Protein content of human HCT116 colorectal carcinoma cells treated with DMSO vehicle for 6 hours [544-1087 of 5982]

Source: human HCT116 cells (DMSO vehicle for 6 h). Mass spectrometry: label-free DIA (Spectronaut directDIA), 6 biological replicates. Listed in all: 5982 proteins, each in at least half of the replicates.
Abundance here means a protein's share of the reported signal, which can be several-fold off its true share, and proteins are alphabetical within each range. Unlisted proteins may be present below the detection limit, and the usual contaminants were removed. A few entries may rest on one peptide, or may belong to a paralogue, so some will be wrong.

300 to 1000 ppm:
- Acetyl-CoA acetyltransferase, mitochondrial (ACAT1)
- Low molecular weight phosphotyrosine protein phosphatase (ACP1)
- Long-chain-fatty-acid--CoA ligase 5 (ACSL5)
- Beta-actin-like protein 2 (ACTBL2)
- Alpha-centractin (ACTR1A)
- Neuroblast differentiation-associated protein AHNAK (AHNAK)
- Adenylate kinase 2, mitochondrial (AK2)
- Apoptosis inhibitor 5 (API5)
- Actin-related protein 2/3 complex subunit 4 (ARPC4)
- ATPase family AAA domain-containing protein 3A (ATAD3A)
- ATP synthase F(1) complex subunit delta, mitochondrial (ATP5F1D)
- Flavin reductase (NADPH) (BLVRB)
- Cyclin-dependent kinase 1 (CDK1)
- MICOS complex subunit MIC19 (CHCHD3)
- Cytoskeleton-associated protein 4 (CKAP4)
- Coatomer subunit beta (COPB1)
- Cytochrome c oxidase subunit 5B, mitochondrial (COX5B)
- Cytochrome c oxidase subunit 7A2, mitochondrial (COX7A2)
- Casein kinase II subunit beta (CSNK2B)
- Catenin alpha-1 (CTNNA1)
- NADH-cytochrome b5 reductase 3 (CYB5R3)
- Acyl-CoA-binding protein (DBI)
- Probable ATP-dependent RNA helicase DDX17 (DDX17)
- ATP-dependent RNA helicase DDX18 (DDX18)
- Probable ATP-dependent RNA helicase DDX47 (DDX47)
- Dihydrolipoyllysine-residue acetyltransferase component of pyruvate dehydrogenase complex, mitochondrial (DLAT)
- Protein dpy-30 homolog (DPY30)
- Eukaryotic translation initiation factor 4E (EIF4E)
- Eukaryotic translation initiation factor 5 (EIF5)
- Epithelial cell adhesion molecule (EPCAM)
- Filamin-B (FLNB)
- Follistatin-related protein 5 (FSTL5)
- RNA-binding protein FUS (FUS)
- Ras GTPase-activating protein-binding protein 2 (G3BP2)
- Glucose-6-phosphate 1-dehydrogenase (G6PD)
- Glycine cleavage system H protein, mitochondrial (GCSH)
- Guanine deaminase (GDA)
- Aspartate aminotransferase, cytoplasmic (GOT1)
- G-rich sequence factor 1 (GRSF1)
- Glutathione S-transferase omega-1 (GSTO1)
- GTP-binding protein 4 (GTPBP4)
- Histidine--tRNA ligase, cytoplasmic (HARS1)
- Histone deacetylase 1 (HDAC1)
- Hepatoma-derived growth factor (HDGF)
- Heterochromatin protein 1-binding protein 3 (HP1BP3)
- Hypoxanthine-guanine phosphoribosyltransferase (HPRT1)
- Isoleucine--tRNA ligase, cytoplasmic (IARS1)
- Isocitrate dehydrogenase [NADP] cytoplasmic (IDH1)
- Isocitrate dehydrogenase [NAD] subunit alpha, mitochondrial (IDH3A)
- Ras GTPase-activating-like protein IQGAP1 (IQGAP1)
- Lysosome-associated membrane glycoprotein 1 (LAMP1)
- Leucine--tRNA ligase, cytoplasmic (LARS1)
- Galectin-3 (LGALS3)
- Leukotriene A-4 hydrolase (LTA4H)
- Melanoma-associated antigen B2 (MAGEB2)
- Microtubule-associated protein 4 (MAP4)
- Mitogen-activated protein kinase 1 (MAPK1)
- Microtubule-associated protein RP/EB family member 1 (MAPRE1)
- DNA replication licensing factor MCM2 (MCM2)
- DNA replication licensing factor MCM6 (MCM6)
- S-methyl-5'-thioadenosine phosphorylase (MTAP)
- Nucleosome assembly protein 1-like 4 (NAP1L4)
- Cytochrome c oxidase subunit NDUFA4 (NDUFA4)
- ADP-sugar pyrophosphatase (NUDT5)
- Nuclear pore complex protein Nup93 (NUP93)
- Ornithine aminotransferase, mitochondrial (OAT)
- Polyadenylate-binding protein 2 (PABPN1)
- Platelet-activating factor acetylhydrolase IB subunit alpha1 (PAFAH1B3)
- Pescadillo homolog (PES1)
- Prefoldin subunit 2 (PFDN2)
- Prefoldin subunit 6 (PFDN6)
- Membrane-associated progesterone receptor component 1 (PGRMC1)
- Plastin-3 (PLS3)
- Peptidyl-prolyl cis-trans isomerase D (PPID)
- Proteasome subunit alpha type-1 (PSMA1)
- Proteasome subunit alpha type-6 (PSMA6)
- Proteasome subunit beta type-6 (PSMB6)
- 26S proteasome regulatory subunit 6B (PSMC4)
- 26S proteasome non-ATPase regulatory subunit 6 (PSMD6)
- 26S proteasome non-ATPase regulatory subunit 7 (PSMD7)
- Proteasome activator complex subunit 2 (PSME2)
- Proteasome activator complex subunit 3 (PSME3)
- Pyrroline-5-carboxylate reductase 1, mitochondrial (PYCR1)
- Protein RCC2 (RCC2)
- Reticulocalbin-1 (RCN1)
- Inactive rhomboid protein 2 (RHBDF2)
- Large ribosomal subunit protein eL32 (RPL32)
- Large ribosomal subunit protein uL18 (RPL5)
- Dolichyl-diphosphooligosaccharide--protein glycosyltransferase subunit 2 (RPN2)
- Ribosome-binding protein 1 (RRBP1)
- Ribosome biogenesis regulatory protein homolog (RRS1)
- Protein S100-A14 (S100A14)
- Scaffold attachment factor B1 (SAFB)
- SAP domain-containing ribonucleoprotein (SARNP)
- Serine--tRNA ligase, cytoplasmic (SARS1)
- Leukocyte elastase inhibitor (SERPINB1)
- Splicing factor 1 (SF1)
- Splicing factor 3A subunit 1 (SF3A1)
- Splicing factor 3B subunit 6 (SF3B6)
- Sideroflexin-1 (SFXN1)
- Small glutamine-rich tetratricopeptide repeat-containing protein alpha (SGTA)
- Neutral amino acid transporter B(0) (SLC1A5)
- Signal recognition particle 9 kDa protein (SRP9)
- Serine/arginine-rich splicing factor 6 (SRSF6)
- Serine/arginine-rich splicing factor 9 (SRSF9)
- Translocon-associated protein subunit alpha (SSR1)
- STE20/SPS1-related proline-alanine-rich protein kinase (STK39)
- Protein TFG (TFG)
- Transmembrane emp24 domain-containing protein 10 (TMED10)
- Thymosin beta-10 (TMSB10)
- Thioredoxin-related transmembrane protein 1 (TMX1)
- Tumor protein D52 (TPD52)
- Translin (TSN)
- Thioredoxin-like protein 1 (TXNL1)
- Thioredoxin reductase 1, cytoplasmic (TXNRD1)
- NEDD8-conjugating enzyme Ubc12 (UBE2M)
- E3 ubiquitin-protein ligase UBR4 (UBR4)
- Vesicle-associated membrane protein-associated protein A (VAPA)
- Vesicle-associated membrane protein-associated protein B/C (VAPB)

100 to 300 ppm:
- ATP-binding cassette sub-family E member 1 (ABCE1)
- Medium-chain specific acyl-CoA dehydrogenase, mitochondrial (ACADM)
- Apoptotic chromatin condensation inducer in the nucleus (ACIN1)
- Fatty acid CoA ligase Acsl3 (ACSL3)
- Alpha-actinin-1 (ACTN1)
- Actin-related protein 2 (ACTR2)
- Double-stranded RNA-specific adenosine deaminase (ADAR)
- Alcohol dehydrogenase class-3 (ADH5)
- Apoptosis-inducing factor 1, mitochondrial (AIFM1)
- Aminoacyl tRNA synthase complex-interacting multifunctional protein 1 (AIMP1)
- Aminoacyl tRNA synthase complex-interacting multifunctional protein 2 (AIMP2)
- Adenylate kinase isoenzyme 1 (AK1)
- Delta-1-pyrroline-5-carboxylate synthase (ALDH18A1)
- 4-trimethylaminobutyraldehyde dehydrogenase (ALDH9A1)
- Annexin A6 (ANXA6)
- Annexin A7 (ANXA7)
- AP-1 complex subunit beta-1 (AP1B1)
- AP-3 complex subunit sigma-1 (AP3S1)
- Acylamino-acid-releasing enzyme (APEH)
- Adipocyte plasma membrane-associated protein (APMAP)
- Adenine phosphoribosyltransferase (APRT)
- Coatomer subunit delta (ARCN1)
- ADP-ribosylation factor 4 (ARF4)
- ADP-ribosylation factor-like protein 6-interacting protein 1 (ARL6IP1)
- Actin-related protein 2/3 complex subunit 1B (ARPC1B)
- Actin-related protein 2/3 complex subunit 3 (ARPC3)
- Beta-arrestin-2 (ARRB2)
- Aspartyl/asparaginyl beta-hydroxylase (ASPH)
- Argininosuccinate synthase (ASS1)
- ATPase family AAA domain-containing protein 3B (ATAD3B)
- Sodium/potassium-transporting ATPase subunit beta-1 (ATP1B1)
- ATP synthase F(0) complex subunit e, mitochondrial (ATP5ME)
- ATP synthase F(0) complex subunit g, mitochondrial (ATP5MG)
- ATP synthase peripheral stalk subunit F6, mitochondrial (ATP5PF)
- ATP synthase peripheral stalk subunit OSCP, mitochondrial (ATP5PO)
- Ataxin-2-like protein (ATXN2L)
- BAG family molecular chaperone regulator 2 (BAG2)
- BAR/IMD domain-containing adapter protein 2 (BAIAP2)
- B-cell receptor-associated protein 31 (BCAP31)
- Bcl-2-associated transcription factor 1 (BCLAF1)
- Bleomycin hydrolase (BLMH)
- Ribosome biogenesis protein BMS1 homolog (BMS1)
- Ribosome biogenesis protein BOP1 (BOP1)
- Transcription factor BTF3 homolog 4 (BTF3L4)
- Mitotic checkpoint protein BUB3 (BUB3)
- eIF5-mimic protein 1 (BZW2)
- Voltage-dependent calcium channel gamma-6 subunit (CACNG6)
- Multifunctional protein CAD (CAD)
- F-actin-capping protein subunit alpha-2 (CAPZA2)
- Calpastatin (CAST)
- Caveolin-1 (CAV1)
- Core-binding factor subunit beta (CBFB)
- Chromobox protein homolog 1 (CBX1)
- Cell cycle and apoptosis regulator protein 2 (CCAR2)
- Coiled-coil domain-containing protein 124 (CCDC124)
- CD44 antigen (CD44)
- CD9 antigen (CD9)
- Cyclin-dependent kinase 2-associated protein 1 (CDK2AP1/CDK2AP2)
- Protein CDV3 homolog (CDV3)
- Anamorsin (CIAPIN1)
- Chloride intracellular channel protein 4 (CLIC4)
- Carboxymethylenebutenolidase homolog (CMBL)
- Coatomer subunit beta' (COPB2)
- Coatomer subunit epsilon (COPE)
- Coatomer subunit gamma-1 (COPG1)
- Coatomer subunit zeta-1 (COPZ1)
- Coronin-1B (CORO1B)
- Coronin-1C (CORO1C)
- Cytochrome c oxidase subunit 6B1 (COX6B1)
- Cytochrome c oxidase subunit 8A, mitochondrial (COX8A)
- Cellular retinoic acid-binding protein 2 (CRABP2)
- Cysteine-rich protein 1 (CRIP1)
- Casein kinase II subunit alpha (CSNK2A1)
- Cleavage stimulation factor subunit 2 tau variant (CSTF2T)
- C-terminal-binding protein 1 (CTBP1)
- Catenin delta-1 (CTNND1)
- CTP synthase 1 (CTPS1)
- Cathepsin B (CTSB)
- Cathepsin D (CTSD)
- Protein CutA (CUTA)
- Small ribosomal subunit protein mS29 (DAP3)
- Drebrin (DBN1)
- Dynactin subunit 2 (DCTN2)
- dCTP pyrophosphatase 1 (DCTPP1)
- ATP-dependent RNA helicase DDX1 (DDX1)
- ATP-dependent RNA helicase DDX24 (DDX24)
- ATP-dependent RNA helicase DDX42 (DDX42)
- Probable ATP-dependent RNA helicase DDX46 (DDX46)
- Protein DEK (DEK)
- Density-regulated protein (DENR)
- Exosome complex exonuclease RRP44 (DIS3)
- Dihydrolipoyl dehydrogenase, mitochondrial (DLD)
- Dihydrolipoyllysine-residue succinyltransferase component of 2-oxoglutarate dehydrogenase complex, mitochondrial (DLST)
- DnaJ homolog subfamily C member 8 (DNAJC8)
- DnaJ homolog subfamily C member 9 (DNAJC9)
- Dynamin-1-like protein (DNM1L)
- Developmentally-regulated GTP-binding protein 1 (DRG1)
- Desmoplakin (DSP)
- Thymidylate kinase (DTYMK)
- Cytoplasmic dynein 1 heavy chain 1 (DYNC1H1)
- Delta(3,5)-Delta(2,4)-dienoyl-CoA isomerase, mitochondrial (ECH1)
- Endothelial differentiation-related factor 1 (EDF1)
- Eukaryotic translation elongation factor 1 epsilon-1 (EEF1E1)
- EF-hand domain-containing protein D2 (EFHD2)
- EH domain-containing protein 4 (EHD4)
- Interferon-induced, double-stranded RNA-activated protein kinase (EIF2AK2)
- Eukaryotic translation initiation factor 3 subunit A (EIF3A)
- Eukaryotic translation initiation factor 3 subunit H (EIF3H)
- Eukaryotic translation initiation factor 4B (EIF4B)
- Eukaryotic translation initiation factor 4 gamma 2 (EIF4G2)
- Eukaryotic translation initiation factor 4 gamma 3 (EIF4G3)
- Eukaryotic translation initiation factor 5B (EIF5B)
- Elongin-B (ELOB)
- Emerin (EMD)
- Enolase-phosphatase E1 (ENOPH1)
- Ephrin type-A receptor 2 (EPHA2)
- Bifunctional glutamate/proline--tRNA ligase (EPRS1)
- Erlin-2 (ERLIN2)
- ERO1-like protein alpha (ERO1A)
- Endoplasmic reticulum resident protein 44 (ERP44)
- Electron transfer flavoprotein subunit alpha, mitochondrial (ETFA)
- FAS-associated factor 2 (FAF2)
- NADPH:adrenodoxin oxidoreductase, mitochondrial (FDXR)
- Fumarate hydratase, mitochondrial (FH)
- Peptidyl-prolyl cis-trans isomerase FKBP3 (FKBP3)
- Ketosamine-3-kinase (FN3KRP)
- pre-rRNA 2'-O-ribose RNA methyltransferase FTSJ3 (FTSJ3)
- Far upstream element-binding protein 3 (FUBP3)
- RNA-binding protein FXR1 (FXR1)
- RNA-binding protein FXR2 (FXR2)
- UDP-glucose 4-epimerase (GALE)
- H/ACA ribonucleoprotein complex subunit 1 (GAR1)
- Glutamate--cysteine ligase regulatory subunit (GCLM)
- Stalled ribosome sensor GCN1 (GCN1)
- Rab GDP dissociation inhibitor alpha (GDI1)
- ATPase GET3 (GET3)
- Glutamine--fructose-6-phosphate aminotransferase [isomerizing] 1 (GFPT1)
- GDP-L-fucose synthase (GFUS)
- Glyoxalase domain-containing protein 4 (GLOD4)
- Glutaredoxin-3 (GLRX3)
- Glutamate dehydrogenase 1, mitochondrial (GLUD1)
- Guanine nucleotide-binding protein G(i) subunit alpha-2 (GNAI2)
- Guanine nucleotide-binding protein G(I)/G(S)/G(T) subunit beta-1 (GNB1)
- Guanine nucleotide-binding protein G(I)/G(S)/G(T) subunit beta-2 (GNB2)
- Guanine nucleotide-binding protein-like 3 (GNL3)
- Glycerol-3-phosphate dehydrogenase, mitochondrial (GPD2)
- Retinoic acid-induced protein 3 (GPRC5A)
- Growth factor receptor-bound protein 2 (GRB2)
- Glyoxylate reductase/hydroxypyruvate reductase (GRHPR)
- Glutamate-rich WD repeat-containing protein 1 (GRWD1)
- Glutathione synthetase (GSS)
- General transcription factor 3C polypeptide 1 (GTF3C1)
- Gametocyte-specific factor 1 (GTSF1)
- Trifunctional enzyme subunit alpha, mitochondrial (HADHA)
- Vigilin (HDLBP)
- Beta-hexosaminidase subunit alpha (HEXA)
- Beta-hexosaminidase subunit beta (HEXB)
- HLA class I histocompatibility antigen, A alpha chain (HLA-A)
- HLA class I histocompatibility antigen, C alpha chain (HLA-C)
- Signal peptide peptidase (HM13)
- High mobility group protein B3 (HMGB3)
- Heterogeneous nuclear ribonucleoprotein U-like protein 2 (HNRNPUL2)
- Hippocalcin-like protein 1 (HPCAL1)
- 3-hydroxyacyl-CoA dehydrogenase type-2 (HSD17B10)
- Peroxisomal multifunctional enzyme type 2 (HSD17B4)
- Isoleucine--tRNA ligase, mitochondrial (IARS2)
- Insulin-degrading enzyme (IDE)
- Insulin-like growth factor 2 mRNA-binding protein 2 (IGF2BP2)
- MICOS complex subunit MIC60 (IMMT)
- Inositol monophosphatase 1 (IMPA1)
- Importin-7 (IPO7)
- Ubiquitin-like protein ISG15 (ISG15)
- Integrin alpha-3 (ITGA3)
- Inositol 1,4,5-trisphosphate-gated calcium channel ITPR3 (ITPR3)
- Protein ITPRID2 (ITPRID2)
- Jupiter microtubule associated homolog 2 (JPT2)
- Junction plakoglobin (JUP)
- Lysine--tRNA ligase (KARS1)
- Kinesin-1 heavy chain (KIF5B)
- Importin subunit alpha-4 (KPNA3)
- KRR1 small subunit processome component homolog (KRR1)
- Cytosol aminopeptidase (LAP3)
- Delta(14)-sterol reductase LBR (LBR)
- Mitochondrial proton/calcium exchanger protein (LETM1)
- Galectin-3-binding protein (LGALS3BP)
- LIM domain and actin-binding protein 1 (LIMA1)
- Protein ERGIC-53 (LMAN1)
- Vesicular integral-membrane protein VIP36 (LMAN2)
- Lon protease homolog, mitochondrial (LONP1)
- Alpha-2-macroglobulin receptor-associated protein (LRPAP1)
- Protein LSM12 (LSM12)
- U6 snRNA-associated Sm-like protein LSm4 (LSM4)
- U6 snRNA-associated Sm-like protein LSm6 (LSM6)
- U6 snRNA-associated Sm-like protein LSm7 (LSM7)
- U6 snRNA-associated Sm-like protein LSm8 (LSM8)
- Putative RNA-binding protein Luc7-like 2 (LUC7L2)
- MAPK-interacting and spindle-stabilizing protein-like (MAPK1IP1L)
- Methionine--tRNA ligase, cytoplasmic (MARS1)
- Methionine adenosyltransferase 2 subunit beta (MAT2B)
- Muscleblind-like protein 1 (MBNL1)
- DNA replication licensing factor MCM4 (MCM4)
- DNA replication licensing factor MCM5 (MCM5)
- Mini-chromosome maintenance complex-binding protein (MCMBP)
- NADP-dependent malic enzyme (ME1)
- Methionine aminopeptidase 2 (METAP2)
- Macrophage migration inhibitory factor (MIF)
- Proliferation marker protein Ki-67 (MKI67)
- Large ribosomal subunit protein mL43 (MRPL43)
- Large ribosomal subunit protein mL50 (MRPL50)
- Large ribosomal subunit protein mL62 (MRPL58)
- Small ribosomal subunit protein mS23 (MRPS23)
- Small ribosomal subunit protein mS27 (MRPS27)
- Small ribosomal subunit protein bS1m (MRPS28)
- mRNA turnover protein 4 homolog (MRTO4)
- ATP synthase F(0) complex subunit 8 (MT-ATP8)
- Protein LYRIC (MTDH)
- Monofunctional C1-tetrahydrofolate synthase, mitochondrial (MTHFD1L)
- Myotrophin (MTPN)
- Exosome RNA helicase MTR4 (MTREX)
- Major vault protein (MVP)
- Myb-binding protein 1A (MYBBP1A)
- Myeloid-derived growth factor (MYDGF)
- MYG1 exonuclease (MYG1)
- Unconventional myosin-Ic (MYO1C)
- Unconventional myosin-Ie (MYO1E)
- Myoferlin (MYOF)
- N-alpha-acetyltransferase 15, NatA auxiliary subunit (NAA15)
- N-acetylneuraminate-9-phosphate synthase (NANS)
- RNA cytidine acetyltransferase (NAT10)
- NAD(P)H-hydrate epimerase (NAXE)
- NADH dehydrogenase [ubiquinone] 1 alpha subcomplex subunit 10, mitochondrial (NDUFA10)
- NADH dehydrogenase [ubiquinone] 1 beta subcomplex subunit 10 (NDUFB10)
- NADH dehydrogenase [ubiquinone] iron-sulfur protein 3, mitochondrial (NDUFS3)
- NADH dehydrogenase [ubiquinone] flavoprotein 2, mitochondrial (NDUFV2)
- Ubiquitin-like protein NEDD8 (NEDD8)
- Na(+)/H(+) exchange regulatory cofactor NHE-RF1 (NHERF1)
- Protein NipSnap homolog 1 (NIPSNAP1)
- BOS complex subunit NOMO3 (NOMO3/NOMO2)
- Nuclear protein localization protein 4 homolog (NPLOC4)
- Vesicle-fusing ATPase (NSF)
- NSFL1 cofactor p47 (NSFL1C)
- RNA cytosine C(5)-methyltransferase NSUN2 (NSUN2)
- Cleavage and polyadenylation specificity factor subunit 5 (NUDT21)
- OCIA domain-containing protein 1 (OCIAD1)
- Mitochondrial inner membrane protein OXA1L (OXA1L)
- Polyadenylate-binding protein 4 (PABPC4)
- Polyadenylate-binding protein-interacting protein 1 (PAIP1)
- Serine/threonine-protein kinase PAK 2 (PAK2)
- Palladin (PALLD)
- Bifunctional 3'-phosphoadenosine 5'-phosphosulfate synthase 1 (PAPSS1)
- Phosphoenolpyruvate carboxykinase [GTP], mitochondrial (PCK2)
- Protein-L-isoaspartate(D-aspartate) O-methyltransferase (PCMT1)
- Programmed cell death protein 10 (PDCD10)
- Programmed cell death protein 6 (PDCD6)
- PDZ and LIM domain protein 1 (PDLIM1)
- PDZ and LIM domain protein 7 (PDLIM7)
- Prefoldin subunit 4 (PFDN4)
- Prefoldin subunit 5 (PFDN5)
- Profilin-2 (PFN2)
- Serine/threonine-protein phosphatase PGAM5, mitochondrial (PGAM5)
- Phosphoglycerate kinase 2 (PGK2)
- Membrane-associated progesterone receptor component 2 (PGRMC2)
- PHD finger-like domain-containing protein 5A (PHF5A)
- PHD finger protein 6 (PHF6)
- Plakophilin-3 (PKP3)
- 1-phosphatidylinositol 4,5-bisphosphate phosphodiesterase beta-3 (PLCB3)
- Mitochondrial-processing peptidase subunit alpha (PMPCA)
- Mitochondrial-processing peptidase subunit beta (PMPCB)
- Inorganic pyrophosphatase 2, mitochondrial (PPA2)
- Amidophosphoribosyltransferase (PPAT)
- Peptidyl-prolyl cis-trans isomerase H (PPIH)
- Protein phosphatase 1G (PPM1G)
- Protein phosphatase methylesterase 1 (PPME1)
- Serine/threonine-protein phosphatase PP1-gamma catalytic subunit (PPP1CC)
- Serine/threonine-protein phosphatase 2A 55 kDa regulatory subunit B alpha isoform (PPP2R2A)
- Protein phosphatase 3 catalytic subunit alpha (PPP3CA)
- cAMP-dependent protein kinase type I-alpha regulatory subunit (PRKAR1A)
- Protein arginine N-methyltransferase 5 (PRMT5)
- Pre-mRNA-processing factor 40 homolog A (PRPF40A)
- Pre-mRNA-processing-splicing factor 8 (PRPF8)
- PC4 and SFRS1-interacting protein (PSIP1)
- Proteasome subunit alpha type-2 (PSMA2)
- Proteasome subunit beta type-2 (PSMB2)
- Proteasome subunit beta type-4 (PSMB4)
- Proteasome subunit beta type-5 (PSMB5)
- Proteasome subunit beta type-7 (PSMB7)
- 26S proteasome regulatory subunit 4 (PSMC1)
- 26S proteasome non-ATPase regulatory subunit 13 (PSMD13)
- 26S proteasome non-ATPase regulatory subunit 3 (PSMD3)
- 26S proteasome non-ATPase regulatory subunit 4 (PSMD4)
- 26S proteasome non-ATPase regulatory subunit 8 (PSMD8)
- Paraspeckle component 1 (PSPC1)
- Polypyrimidine tract-binding protein 2 (PTBP2)
- Polypyrimidine tract-binding protein 3 (PTBP3)
- Periodic tryptophan protein 2 homolog (PWP2)
- Glutamine--tRNA ligase (QARS1)
- Ras-related protein Rab-14 (RAB14)
- Ras-related protein Rab-1B (RAB1B)
- RNA-binding protein Raly (RALY)
- Ras-related protein Rap-1b (RAP1B)
- RNA-binding protein 14 (RBM14)
- RNA-binding protein 39 (RBM39)
- Reticulocalbin-2 (RCN2)
- Receptor expression-enhancing protein 5 (REEP5)
- Replication factor C subunit 2 (RFC2)
- Replication factor C subunit 4 (RFC4)
- Rho-related GTP-binding protein RhoC (RHOC)
- RING finger protein 214 (RNF214)
- Aminopeptidase B (RNPEP)
- RNA-binding protein with serine-rich domain 1 (RNPS1)
- Replication protein A 14 kDa subunit (RPA3)
- Large ribosomal subunit protein eL43 (RPL37A)
- Large ribosomal subunit protein uL6 (RPL9)
- Small ribosomal subunit protein uS19 (RPS15)
- Small ribosomal subunit protein eS24 (RPS24)
- Ribonucleoside-diphosphate reductase subunit M2 (RRM2)
- Ribosomal RNA processing protein 1 homolog A (RRP1)
- U3 small nucleolar RNA-interacting protein 2 (RRP9)
- Reticulon-4 (RTN4)
- RNA transcription, translation and transport factor protein (RTRAF)
- Protein S100-A16 (S100A16)
- Histone deacetylase complex subunit SAP18 (SAP18)
- Serine--tRNA ligase, mitochondrial (SARS2)
- Stearoyl-CoA desaturase (SCD)
- Protein SDA1 homolog (SDAD1)
- Succinate dehydrogenase [ubiquinone] iron-sulfur subunit, mitochondrial (SDHB)
- Signal peptidase complex catalytic subunit SEC11A (SEC11A)
- Protein transport protein Sec61 subunit beta (SEC61B)
- Septin-2 (SEPTIN2)
- Septin-7 (SEPTIN7)
- Septin-9 (SEPTIN9)
- Serpin H1 (SERPINH1)
- Splicing factor 3A subunit 3 (SF3A3)
- Splicing factor 3B subunit 1 (SF3B1)
- Endophilin-A2 (SH3GL1)
- Shootin-1 (SHTN1)
- Signal-induced proliferation-associated protein 1 (SIPA1)
- Mitochondrial adenyl nucleotide antiporter SLC25A24 (SLC25A24)
- SWI/SNF-related matrix-associated actin-dependent regulator of chromatin subfamily A member 5 (SMARCA5)
- Spermine synthase (SMS)
- U2 small nuclear ribonucleoprotein A' (SNRPA1)
- Small nuclear ribonucleoprotein-associated proteins B and B' (SNRPB/SNRPN)
- U2 small nuclear ribonucleoprotein B'' (SNRPB2)
- U1 small nuclear ribonucleoprotein C (SNRPC)
- Small nuclear ribonucleoprotein F (SNRPF)
- Putative small nuclear ribonucleoprotein G-like protein 15 (SNRPGP15/SNRPG)
- Signal peptidase complex subunit 2 (SPCS2)
- Signal peptidase complex subunit 3 (SPCS3)
- Spectrin alpha chain, non-erythrocytic 1 (SPTAN1)
- Sorcin (SRI)
- Signal recognition particle 14 kDa protein (SRP14)
- Signal recognition particle subunit SRP68 (SRP68)
- Signal recognition particle subunit SRP72 (SRP72)
- Signal recognition particle receptor subunit beta (SRPRB)
- Serine/arginine repetitive matrix protein 2 (SRRM2)
- Serine/arginine-rich splicing factor 4 (SRSF4)
- Translocon-associated protein subunit gamma (SSR3)
- Translocon-associated protein subunit delta (SSR4)
- Double-stranded RNA-binding protein Staufen homolog 1 (STAU1)
- Serine/threonine-protein kinase 24 (STK24)
- Stomatin-like protein 2, mitochondrial (STOML2)
- Dolichyl-diphosphooligosaccharide--protein glycosyltransferase subunit STT3A (STT3A)
- Dolichyl-diphosphooligosaccharide--protein glycosyltransferase subunit STT3B (STT3B)
- Succinate--CoA ligase [GDP-forming] subunit beta, mitochondrial (SUCLG2)
- Protein SGT1 homolog (SUGT1)
- Transgelin-2 (TAGLN2)
- Transducin beta-like protein 3 (TBL3)
- Transcription elongation factor A protein 1 (TCEA1)
- Testin (TES)
- Transcription factor A, mitochondrial (TFAM)
- Transferrin receptor protein 1 (TFRC)
- Thimet oligopeptidase (THOP1)
- Thyroid hormone receptor-associated protein 3 (THRAP3)
- Cytotoxic granule associated RNA binding protein TIA1 (TIA1)
- Mitochondrial import inner membrane translocase subunit Tim13 (TIMM13)
- Mitochondrial import inner membrane translocase subunit TIM44 (TIMM44)
- Tight junction protein 1 (TJP1)
- Thymidine kinase, cytosolic (TK1)
- Talin-1 (TLN1)
- Transmembrane 9 superfamily member 2 (TM9SF2)
- Transmembrane protein 263 (TMEM263)
- Thymosin beta-4 (TMSB4X)
- Transportin-1 (TNPO1)
- Mitochondrial import receptor subunit TOM40 homolog (TOMM40)
- Mitochondrial import receptor subunit TOM70 (TOMM70)
- Torsin-1A-interacting protein 1 (TOR1AIP1)
- Tropomyosin alpha-1 chain (TPM1)
- Nucleoprotein TPR (TPR)
- Transformer-2 protein homolog beta (TRA2B)
- E3 ubiquitin/ISG15 ligase TRIM25 (TRIM25)
- Tripartite motif-containing protein 72 (TRIM72)
- TSC22 domain family protein 1 (TSC22D1)
- Tubulin--tyrosine ligase-like protein 12 (TTLL12)
- Tubulin beta-6 chain (TUBB6)
- Twinfilin-2 (TWF2)
- Thioredoxin domain-containing protein 12 (TXNDC12)
- U2 snRNP-associated SURP motif-containing protein (U2SURP)
- SUMO-activating enzyme subunit 2 (UBA2)
- Ubiquitin-conjugating enzyme E2 T (UBE2T)
- Ubiquitin-like protein 5 (UBL5)
- Ubiquilin-1 (UBQLN1)
- Nucleolar transcription factor 1 (UBTF)
- Ubiquitin carboxyl-terminal hydrolase isozyme L5 (UCHL5)
- Uridine-cytidine kinase 2 (UCK2)
- Protein unc-45 homolog A (UNC45A)
- Regulator of nonsense transcripts 1 (UPF1)
- Cytochrome b-c1 complex subunit 7 (UQCRB)
- Cytochrome b-c1 complex subunit 2, mitochondrial (UQCRC2)
- Cytochrome b-c1 complex subunit 8 (UQCRQ)
- Ubiquitin carboxyl-terminal hydrolase 14 (USP14)
- Ubiquitin carboxyl-terminal hydrolase 39 (USP39)
- Ubiquitin carboxyl-terminal hydrolase 5 (USP5)
- Valine--tRNA ligase (VARS1)
- Prefoldin subunit 3 (VBP1)
- Non-selective voltage-gated ion channel VDAC3 (VDAC3)
- Vacuolar protein sorting-associated protein 35 (VPS35)
- Vacuolar protein sorting-associated protein 4B (VPS4B)
- Serine/threonine-protein kinase VRK1 (VRK1)
- Tryptophan--tRNA ligase, cytoplasmic (WARS1)
- Methylosome protein WDR77 (WDR77)
- Xaa-Pro aminopeptidase 1 (XPNPEP1)
- 5'-3' exoribonuclease 2 (XRN2)
- Y-box-binding protein 3 (YBX3)
- BUB3-interacting and GLEBS motif-containing protein ZNF207 (ZNF207)
- Zyxin (ZYX)